Title: CHLRE_12g536550v5 (Uncharacterized protein) in Chlamydomonas reinhardtii

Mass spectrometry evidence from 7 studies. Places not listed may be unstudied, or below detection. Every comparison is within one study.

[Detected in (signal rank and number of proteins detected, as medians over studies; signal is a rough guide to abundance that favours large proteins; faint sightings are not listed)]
  cultured cells: no. 1800 of 5300 (5 studies, 970 to 3100)

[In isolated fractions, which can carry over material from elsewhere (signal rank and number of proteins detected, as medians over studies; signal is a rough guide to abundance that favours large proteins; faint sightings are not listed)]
  cilia: no. 41 of 1100 (1 study)
  cultured cells, cilia: no. 62 of 820 (1 study)